## Kat8, Histone acetyltransferase KAT8, Rattus norvegicus

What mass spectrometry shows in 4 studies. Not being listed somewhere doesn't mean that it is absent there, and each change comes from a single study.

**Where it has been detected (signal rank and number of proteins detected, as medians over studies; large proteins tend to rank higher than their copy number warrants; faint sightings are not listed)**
• heart primordium | no. 3800 of 7200 (1 study)
• INS-1E cells | no. 4900 of 10000 (1 study)
• primitive heart tube | no. 4200 of 7100 (1 study)
• NR8383 cells | no. 4000 of 6000 (1 study)

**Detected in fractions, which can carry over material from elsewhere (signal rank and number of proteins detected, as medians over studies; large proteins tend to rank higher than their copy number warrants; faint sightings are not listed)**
• INS-1E cells, nucleus | no. 2700 of 9300 (1 study)

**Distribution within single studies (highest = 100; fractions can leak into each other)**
• fractions of INS-1E cells: nucleus 100, membranes 46, whole 35, cytoplasm 33

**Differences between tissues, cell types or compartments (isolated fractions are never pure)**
• Rattus norvegicus INS-1E cells; nucleus vs total lysate: 2.7× higher (n=3)

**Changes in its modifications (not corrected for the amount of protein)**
• S348 phosphorylation (Q5XI06): rat cardiac cells in an in vitro model of myocardial hypertrophy and fibrosis; myocardial hypertrophy and fibrosis model vs control: 1.9× lower (n=3)